Title: At4g13730 (Ypt/Rab-GAP domain of gyp1p superfamily protein), Arabidopsis thaliana [AT4G13730]

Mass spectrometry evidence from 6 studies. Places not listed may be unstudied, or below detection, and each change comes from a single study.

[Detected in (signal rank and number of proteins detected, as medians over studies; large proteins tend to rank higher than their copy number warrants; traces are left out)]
dry seed — no. 1900 of 2800 (1 study)
whole plant — no. 3600 of 8500 (2 studies, 3100 to 4100)
seed — no. 3500 of 7800 (1 study)
root — no. 4900 of 7100 (2 studies, 4600 to 5200)

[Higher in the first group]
Arabidopsis thaliana plants | nitrogen starvation vs control with nitrogen, in atg5 knockout | 1.7× (n=4)